Title: Arabidopsis thaliana Probable xyloglucan endotransglucosylase/hydrolase protein 16 (XTH16)

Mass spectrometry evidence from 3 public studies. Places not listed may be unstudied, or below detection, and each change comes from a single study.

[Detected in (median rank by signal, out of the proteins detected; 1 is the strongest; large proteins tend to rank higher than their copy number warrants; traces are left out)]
- whole plant: rank 2500 of 10000 (1 study)
- leaf: rank 2900 of 4300 (1 study)

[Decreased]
- nitrogen starvation vs control with nitrogen, in atg5 knockout [Arabidopsis thaliana plants]: 1.7× (n=4)